## Proteome of extracellular vesicles from mock-inoculated rice (Oryza sativa) shoots (rows 1–218 of 3940)

Extracellular vesicles were isolated from the shoots of mock-inoculated rice plants. Plant extracellular vesicles are small membrane-bound particles released into the space outside cells. The study proposes that they carry defence proteins that can be taken up by fungal pathogens.

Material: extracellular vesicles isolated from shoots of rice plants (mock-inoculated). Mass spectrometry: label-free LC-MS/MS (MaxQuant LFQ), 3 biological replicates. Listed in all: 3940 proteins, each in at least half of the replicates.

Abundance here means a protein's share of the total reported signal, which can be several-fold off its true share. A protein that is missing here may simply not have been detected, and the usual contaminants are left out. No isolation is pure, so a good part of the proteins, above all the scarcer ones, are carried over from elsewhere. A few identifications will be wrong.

1. Os01g0233000 (Salt stress root protein RS1) [Q0JPA6]; 38000 ppm
2. Os04g0533300 (Os04g0533300 protein) [Q7XMK5]; 29000 ppm
3. rbcL (Ribulose bisphosphate carboxylase large chain) [P0C512]; 24000 ppm
4. Os02g0285300 (Os02g0285300 protein) [Q6K4S7]; 21000 ppm
5. Os04g0656100 (Plasma membrane ATPase) [Q7XPY2]; 17000 ppm
6. Os05g0429400 (Os05g0429400 protein) [Q5TKJ2]; 16000 ppm
7. PIP1-2 (Probable aquaporin PIP1-2) [Q7XSQ9]; 13000 ppm
8. prx99 (Peroxidase) [Q69QL4]; 11000 ppm
9. Os11g0104900/Os12g0104800 (Clathrin heavy chain 1) [Q2RBN7]; 9100 ppm
10. Cht4 (Chitinase 4) [O04138]; 8900 ppm
11. TubA (Tubulin alpha chain) [Q75GI3]; 8200 ppm
12. PIP2-2 (Probable aquaporin PIP2-2) [Q6K215]; 7600 ppm
13. LOC_Os03g58050 (40S ribosomal protein S18, putative, expressed) [Q8H590]; 7600 ppm
14. Os07g0500300 (Os07g0500300 protein) [Q69RN2]; 7100 ppm
15. TUBB5 (Tubulin beta-5 chain) [P46265]; 7000 ppm
16. RCABP89 (Chlorophyll a-b binding protein, chloroplastic) [Q10HD0]; 6800 ppm
17. PIP2-1 (Probable aquaporin PIP2-1) [Q8H5N9]; 6500 ppm
18. psbB (Photosystem II CP47 reaction center protein) [P0C364]; 6200 ppm
19. RBCS/RBCS1 (Ribulose bisphosphate carboxylase small subunit, chloroplastic 1) [Q0INY7]; 6000 ppm
20. Os07g0180900 (Os07g0180900 protein) [Q6ZLB8]; 5900 ppm
21. RPS16A (Small ribosomal subunit protein uS9) [Q0IQF7]; 5700 ppm
22. SUS1 (Sucrose synthase 1) [P31924]; 5600 ppm
23. TIP2-2 (Probable aquaporin TIP2-2) [Q5Z6F0]; 5100 ppm
24. psbH (Photosystem II reaction center protein H) [P0C422]; 4900 ppm
25. P0648C09.9 (Os01g0874700 protein) [Q8RYZ1]; 4700 ppm
26. a3 (Plasma membrane ATPase) [Q8L6I1]; 4700 ppm
27. Os08g0560900 (Photosystem I reaction center subunit II, chloroplastic) [Q84PB4]; 4700 ppm
28. psbC (Photosystem II CP43 reaction center protein) [P0C367]; 4600 ppm
29. psaC (Photosystem I iron-sulfur center) [P0C361]; 4500 ppm
30. Os08g0321000 (Os08g0321000 protein) [Q8H3S1]; 4300 ppm
31. CAM2 (Calmodulin-2) [Q6F332]; 4300 ppm
32. P0660F12.19 (Beta 1,3-glucanase) [Q94CR1]; 4100 ppm
33. Os01g0501800 (33 kDa subunit of oxygen evolving system of photosystem II) [Q943W1]; 4000 ppm
34. FBA1 (Fructose-bisphosphate aldolase 1, cytoplasmic) [P17784]; 4000 ppm
35. Os07g0694000 (Phosphoinositide phospholipase C) [Q6Z3Y9]; 3900 ppm
36. GAPC1 (Glyceraldehyde-3-phosphate dehydrogenase 1, cytosolic) [Q0J8A4]; 3900 ppm
37. PIP1-1 (Aquaporin PIP1-1) [Q6EU94]; 3900 ppm
38. GF14C (14-3-3-like protein GF14-C) [Q6ZKC0]; 3800 ppm
39. R40C1 (Ricin B-like lectin R40C1) [Q10M12]; 3700 ppm
40. GF14F (14-3-3-like protein GF14-F) [Q06967]; 3700 ppm
41. LOC_Os03g02780 (Histone H4) [Q7XUC9]; 3700 ppm
42. HIR1 (Hypersensitive-induced response protein 1) [Q6ZIV7]; 3600 ppm
43. Os04g0457000 (Chlorophyll a-b binding protein, chloroplastic) [Q7XV11]; 3600 ppm
44. SYP132 (Syntaxin-132) [Q7XIE2]; 3500 ppm
45. LOC_Os11g47760 (Heat shock cognate 70 kDa protein, putative, expressed) [Q53NM9]; 3500 ppm
46. Os05g0155100 (Os05g0155100 protein) [Q5WMY3]; 3500 ppm
47. Os05g0553700 (Os05g0553700 protein) [A0A0P0WQ70]; 3400 ppm
48. Os02g0753300 (Os02g0753300 protein) [Q6ZGP5]; 3400 ppm
49. Os01g0668100 (Os01g0668100 protein) [Q5QLS1]; 3400 ppm
50. Os02g0588500 (glycerophosphodiester phosphodiesterase) [Q6YY47]; 3400 ppm
51. Os02g0519900 (Elongation factor 2) [Q6H4L2]; 3300 ppm
52. P0402A09.2 (Small ribosomal subunit protein uS7c) [Q93VC6]; 3300 ppm
53. Os01g0866200 (Histone H3.2) [Q2RAD9]; 3300 ppm
54. PIP2-6 (Probable aquaporin PIP2-6) [Q7XLR1]; 3100 ppm
55. Os09g0248100 (Os09g0248100 protein) [Q6K489]; 3000 ppm
56. Os04g0402100 (Calnexin) [Q7XV86]; 2900 ppm
57. Os07g0150100 (Os07g0150100 protein) [Q6ZLQ0]; 2900 ppm
58. V-ATPase B (Vacuolar proton pump subunit B) [Q93W07]; 2900 ppm
59. PDIL1-1 (Protein disulfide isomerase-like 1-1) [Q53LQ0]; 2900 ppm
60. Os02g0720900 (Os02g0720900 protein) [Q6Z671]; 2900 ppm
61. RPS27AB (Ubiquitin-ribosomal protein eS31y fusion protein) [P51431]; 2900 ppm
62. REFA1 (Elongation factor 1-alpha) [O64937]; 2900 ppm
63. CAB1R (Chlorophyll a-b binding protein 1, chloroplastic) [P12330]; 2800 ppm
64. Os09g0537700 (Os09g0537700 protein) [Q69JX7]; 2800 ppm
65. LOC_Os03g02040 (Os03g0111200 protein) [Q10SU0]; 2800 ppm
66. LOC_Os03g38000 (30S ribosomal protein S3, chloroplastic) [Q75G91]; 2800 ppm
67. Os02g0718900 (ADP,ATP carrier protein, mitochondrial) [P31691]; 2800 ppm
68. Os01g0607900 (Os01g0607900 protein) [Q5ZBN0]; 2800 ppm
69. Act (Actin) [Q67G20]; 2700 ppm
70. Os01g0358400 (40S ribosomal protein S4) [Q5ZBX1]; 2700 ppm
71. Os07g0622100 (40S ribosomal protein S6) [Q8LH97]; 2600 ppm
72. Os02g0121300 (Peptidyl-prolyl cis-trans isomerase) [Q6ZH98]; 2600 ppm
73. HSP81-3 (Heat shock protein 81-3) [Q07078]; 2600 ppm
74. LOC_Os03g17070 (ATP synthase B chain, chloroplast, putative, expressed) [Q84PA4]; 2600 ppm
75. Os02g0287000 (Small ribosomal subunit protein eS1) [Q6K8B8]; 2500 ppm
76. LTPL1 (Non-specific lipid transfer protein-like 1) [Q6ASY2]; 2500 ppm
77. Os07g0168600 (glucan endo-1,3-beta-D-glucosidase) [Q69LE4]; 2400 ppm
78. Os08g0117300 (Small ribosomal subunit protein uS15y) [Q69UI1]; 2400 ppm
79. Os04g0456700 (Os04g0456700 protein) [Q7XRE7]; 2400 ppm
80. LOC_Os03g37970 (60S ribosomal protein L13) [Q7XJB4]; 2300 ppm
81. CAB2R (Chlorophyll a-b binding protein 2, chloroplastic) [P12331]; 2300 ppm
82. LOC_Os03g05980 (30S ribosomal protein S4, chloroplastic) [Q2R1J8]; 2300 ppm
83. Os01g0382400 (Os01g0382400 protein) [Q8W084]; 2300 ppm
84. LOC_Os03g11410 (mitochondrial processing peptidase) [Q10Q21]; 2300 ppm
85. LOC_Os03g12250 (Leucine Rich Repeat family protein, expressed) [Q8H811]; 2200 ppm
86. Os08g0532800 (Os08g0532800 protein) [Q6YZD3]; 2200 ppm
87. RCABP69 (Chlorophyll a-b binding protein, chloroplastic) [Q6Z411]; 2200 ppm
88. Os06g0716700 (Endoplasmin homolog) [Q5Z9N8]; 2200 ppm
89. LOC_Os12g38000 (60S ribosomal protein L2) [Q2QNF3]; 2200 ppm
90. psbD (Photosystem II D2 protein) [P0C437]; 2100 ppm
91. psaA (Photosystem I P700 chlorophyll a apoprotein A1) [P0C355]; 2100 ppm
92. TUBA1 (Tubulin alpha-1 chain) [P28752]; 2100 ppm
93. LOC_Os12g10740 (non-specific serine/threonine protein kinase) [Q2QW32]; 2100 ppm
94. Os07g0544800 (Oxygen-evolving enhancer protein 3, chloroplastic) [Q0D5P8]; 2100 ppm
95. Os11g0455500 (Adenosylhomocysteinase) [A0A0P0Y1Y5]; 2000 ppm
96. FRK2 (Fructokinase-2) [Q0J8G4]; 2000 ppm
97. Os05g0459900 (60S ribosomal protein L36) [Q6L510]; 2000 ppm
98. Os06g0711900 (Os06g0711900 protein) [Q0D9K5]; 2000 ppm
99. Os02g0197600 (Chlorophyll a-b binding protein, chloroplastic) [Q6H748]; 2000 ppm
100. Os07g0561101 (Os07g0561101 protein) [B9FXX1]; 2000 ppm
101. RPL7A-1/RPL7A-2 (Large ribosomal subunit protein eL8z) [P35685]; 2000 ppm
102. 60SP0 (Large ribosomal subunit protein uL10) [P41095]; 1900 ppm
103. psaB (Photosystem I P700 chlorophyll a apoprotein A2) [P0C358]; 1900 ppm
104. bip108 (60S ribosomal protein L22-2, putative, expressed) [Q762A6]; 1900 ppm
105. Os07g0112700 (Os07g0112700 protein) [Q7F1H3]; 1900 ppm
106. BIP1 (Heat shock 70 kDa protein BIP1) [Q6Z7B0]; 1900 ppm
107. Os04g0685300 (Os04g0685300 protein) [Q7XPU1]; 1900 ppm
108. 24K23.14 (DUF26-like protein) [Q8S3P3]; 1900 ppm
109. RPL3 (Large ribosomal subunit protein uL3) [P35684]; 1900 ppm
110. LOC_Os03g54890 (60S ribosomal protein L13a-2, putative, expressed) [Q75J18]; 1800 ppm
111. SALT (Salt stress-induced protein) [Q0JMY8]; 1800 ppm
112. Os06g0701100 (Eukaryotic initiation factor 4A-1) [P35683]; 1800 ppm
113. HIRL1 (Hypersensitive-induced response protein-like protein 1) [Q6L4S3]; 1800 ppm
114. R40G2 (Ricin B-like lectin R40G2) [Q6Z4N6]; 1800 ppm
115. CEBIP (Chitin elicitor-binding protein) [Q8H8C7]; 1800 ppm
116. a2 (Plasma membrane ATPase) [Q8L6I2]; 1700 ppm
117. prx27 (Peroxidase) [Q6EUS1]; 1700 ppm
118. psbA (Photosystem II protein D1) [P0C434]; 1700 ppm
119. psbE (Cytochrome b559 subunit alpha) [P0C370]; 1700 ppm
120. atpA (ATP synthase subunit alpha, chloroplastic) [P0C2Z6]; 1700 ppm
121. Os12g0624000 (5-methyltetrahydropteroyltriglutamate--homocysteine methyltransferase 2) [Q2QLY4]; 1700 ppm
122. ENO1 (Enolase) [Q42971]; 1700 ppm
123. RPS19A (Small ribosomal subunit protein eS19) [P40978]; 1700 ppm
124. RPL11 (Large ribosomal subunit protein uL5) [Q0DK10]; 1700 ppm
125. Os05g0382600 (Os05g0382600 protein) [B7E4J4]; 1600 ppm
126. Os05g0163300 (Os05g0163300 protein) [Q0DKH4]; 1600 ppm
127. prx65 (Peroxidase) [Q6AVZ8]; 1600 ppm
128. Os05g0135800 (non-specific serine/threonine protein kinase) [Q75L45]; 1600 ppm
129. Os08g0459300 (Os08g0459300 protein) [Q6ZBZ8]; 1600 ppm
130. LOC_Os03g56670 (Photosystem I reaction center subunit III) [Q8S7H8]; 1600 ppm
131. atpB (ATP synthase subunit beta, chloroplastic) [P12085]; 1600 ppm
132. Os08g0530200 (Os08g0530200 protein) [Q6ZIA1]; 1600 ppm
133. Os01g0659200 (Os01g0659200 protein) [Q8SA35]; 1600 ppm
134. GAPC2 (Glyceraldehyde-3-phosphate dehydrogenase 2, cytosolic) [Q7FAH2]; 1500 ppm
135. ltp2 (Non-specific lipid-transfer protein) [Q6ZX06]; 1500 ppm
136. LOC_Os03g04590 (60S ribosomal protein L23, putative, expressed) [Q9AV77]; 1500 ppm
137. LOC_Os11g13890 (Chlorophyll a-b binding protein, chloroplastic) [Q53N83]; 1500 ppm
138. CPK19 (Calcium-dependent protein kinase 19) [P53683]; 1500 ppm
139. Os07g0198300 (Os07g0198300 protein) [Q6Z387]; 1500 ppm
140. Os05g0563550 (Os05g0563550 protein) [Q6AUG4]; 1500 ppm
141. prx90 (Peroxidase) [Q5Z8H5]; 1400 ppm
142. Os04g0515300 (Os04g0515300 protein) [Q7X752]; 1400 ppm
143. Os07g0562700 (Chlorophyll a-b binding protein, chloroplastic) [Q6ZF30]; 1400 ppm
144. SUS2 (Sucrose synthase 2) [P30298]; 1400 ppm
145. Os01g0502700/Os05g0461400 (Probable histone H2A.5) [Q94E96]; 1400 ppm
146. Os08g0156800 (Os08g0156800 protein) [Q6ZD96]; 1400 ppm
147. atpF (ATP synthase subunit b, chloroplastic) [P0C2Z0]; 1400 ppm
148. LOC_Os11g02400 (Non-specific lipid-transfer protein) [Q2RBD1]; 1400 ppm
149. P0618H09.1 (Os07g0674200 protein) [Q6YSX0]; 1400 ppm
150. Os09g0548200 (Os09g0548200 protein) [Q0IZU8]; 1400 ppm
151. Os02g0162500 (30S ribosomal protein S11, chloroplastic) [Q6H7T1]; 1400 ppm
152. RPS3A (Small ribosomal subunit protein eS1) [P49397]; 1400 ppm
153. TRXH (Thioredoxin H1) [Q0D840]; 1400 ppm
154. Os04g0349500 (40S ribosomal protein S8) [Q0JDZ7]; 1300 ppm
155. LOC_Os03g59310 (40S ribosomal protein S2, putative, expressed) [Q84M35]; 1300 ppm
156. BGLU8 (Beta-glucosidase 8) [Q75I94]; 1300 ppm
157. Os08g0564300 (Os08g0564300 protein) [Q7EZL2]; 1300 ppm
158. Os05g0563600 (Os05g0563600 protein) [Q6AUG3]; 1300 ppm
159. LOC_Os03g50540 (NADH-ubiquinone oxidoreductase 75 kDa subunit, mitochondrial, putative, expressed) [Q8W317]; 1300 ppm
160. Os03g0804200 (Os03g0804200 protein) [Q75HK2]; 1300 ppm
161. H2B.11/H2B.2/H2B.9/… (Histone H2B.11) [Q943L2]; 1300 ppm
162. Os08g0503200 (glycerophosphodiester phosphodiesterase) [Q6ZFH9]; 1300 ppm
163. GF14B (14-3-3-like protein GF14-B) [Q7XTE8]; 1300 ppm
164. SG12 (Large ribosomal subunit protein uL16y) [Q0DKF0]; 1300 ppm
165. SWEET1A (Bidirectional sugar transporter SWEET1a) [Q8RZQ8]; 1200 ppm
166. Os02g0175800 (Os02g0175800 protein) [Q6EUQ5]; 1200 ppm
167. Os09g0481200 (Photosystem I reaction center subunit V, chloroplastic) [A0A0P0XNM8]; 1200 ppm
168. Os03g0141000 (Os03g0141000 protein) [A0A0P0VSV2]; 1200 ppm
169. PR4 (Os11g0592200 protein) [Q941F5]; 1200 ppm
170. Os08g0234000 (Os08g0234000 protein) [Q6YYR2]; 1200 ppm
171. Os06g0320500 (Chlorophyll a-b binding protein, chloroplastic) [Q5ZA98]; 1200 ppm
172. Os07g0625800 (Os07g0625800 protein) [Q7XIG9]; 1200 ppm
173. Os04g0616300 (non-specific serine/threonine protein kinase) [Q7XTP6]; 1200 ppm
174. OSJNBa0031O09.02 (OSJNBa0031O09.02) [Q8LLP6]; 1200 ppm
175. PSAH (Photosystem I reaction center subunit VI, chloroplastic) [Q0DG05]; 1200 ppm
176. Os05g0477300 (40S ribosomal protein S26) [Q0DHB9]; 1200 ppm
177. LOC_Os12g43450 (Os12g0630200 protein) [Q2QLS7]; 1100 ppm
178. Os01g0723400 (Malic enzyme) [A0A0P0V7M3]; 1100 ppm
179. Os01g0191500 (Os01g0191500 protein) [Q5SNJ4]; 1100 ppm
180. RPL18A (Large ribosomal subunit protein eL20) [Q943F3]; 1100 ppm
181. FBA3 (Fructose-bisphosphate aldolase 3, cytoplasmic) [Q5N725]; 1100 ppm
182. Os05g0516600 (Os05g0516600 protein) [Q75IJ1]; 1100 ppm
183. LOC_Os12g08770 (Photosystem I reaction center subunit N, chloroplastic) [Q2QWN3]; 1100 ppm
184. KMK0024M20.13 (Os06g0157000 protein) [Q0DEF1]; 1000 ppm
185. Os05g0593100 (V-type proton ATPase subunit C) [Q6L4R5]; 1000 ppm
186. Os10g0505700 (Nonspecific lipid-transfer protein 2, putative, expressed) [Q7G2B5]; 1000 ppm
187. Os07g0669100 (Xylose isomerase) [Q8H3Q7]; 1000 ppm
188. Os07g0645000 (Os07g0645000 protein) [Q8LI99]; 1000 ppm
189. Os10g0478200 (Malate dehydrogenase, cytoplasmic) [Q7XDC8]; 1000 ppm
190. Os04g0679100 (Clathrin light chain 1) [Q7XKE9]; 1000 ppm
191. RPL9 (Large ribosomal subunit protein uL6) [P49210]; 1000 ppm
192. petA (Cytochrome f) [P0C389]; 990 ppm
193. Os10g0436800 (NAD(P)H dehydrogenase (quinone)) [A0A0P0XV01]; 980 ppm
194. Os07g0141400 (23 kDa subunit of oxygen evolving system of photosystem II) [Q8GTK4]; 980 ppm
195. Os07g0662500 (Elongation factor 1-beta) [P29545]; 970 ppm
196. Os08g0478200 (ATP synthase subunit d, mitochondrial) [Q7XXS0]; 970 ppm
197. Os04g0670200 (Oryzain beta chain) [P25777]; 950 ppm
198. ACBP1 (Acyl-CoA-binding domain-containing protein 1) [Q84SC3]; 940 ppm
199. LOC_Os10g27190 (40S ribosomal protein S17-4, putative, expressed) [Q7XEQ3]; 940 ppm
200. CRO1 (Calreticulin) [Q9SLY8]; 930 ppm
201. RIC1 (Ras-related protein RIC1) [P40392]; 930 ppm
202. Os02g0591700 (60S ribosomal protein L6) [Q6YY64]; 930 ppm
203. UGP (UTP--glucose-1-phosphate uridylyltransferase) [Q93X08]; 910 ppm
204. Os08g0435900 (Chlorophyll a-b binding protein, chloroplastic) [Q6YWJ7]; 910 ppm
205. Os01g0962700 (Peroxidase) [Q5JMS4]; 900 ppm
206. UAM1 (UDP-arabinopyranose mutase 1) [Q8H8T0]; 900 ppm
207. TPI (Triosephosphate isomerase, cytosolic) [P48494]; 900 ppm
208. Os05g0122800 (Os05g0122800 protein) [A0A0P0WHC7]; 900 ppm
209. Os02g0308800 (Os02g0308800 protein) [Q6Z0V9]; 890 ppm
210. Os09g0249700 (Os09g0249700 protein) [Q6K4K9]; 880 ppm
211. Os06g0644200 (H(+)-exporting diphosphatase) [Q67WN5]; 880 ppm
212. Os02g0169300 (Phosphoglycerate kinase) [Q6H6C7]; 880 ppm
213. LOC_Os03g22180 (60S ribosomal protein L18, putative, expressed) [Q10LN7]; 880 ppm
214. Os07g0637400 (Os07g0637400 protein) [Q8H5R6]; 870 ppm
215. LOC_Os03g05730 (Cell division cycle protein 48, putative, expressed) [Q10RP0]; 870 ppm
216. Os09g0525900 (RHOMBOID-like protein) [Q651M0]; 860 ppm
217. LOC_Os11g19210 (Glycosyl hydrolase family 3 C terminal domain containing protein, expressed) [Q53MQ1]; 860 ppm
218. LOC_Os03g15740 (Calcium-binding EF hand family protein, putative, expressed) [Q10NP2]; 860 ppm

Plasma-membrane proteins rank high, including the H+-ATPase, PIP aquaporins and syntaxin-132, together with clathrin heavy chain and hypersensitive-induced response protein 1. Secreted defence proteins such as chitinase 4, a peroxidase and a beta-1,3-glucanase are also prominent. Chloroplast proteins such as Rubisco and photosystem subunits probably reflect carry-over from broken cells during isolation.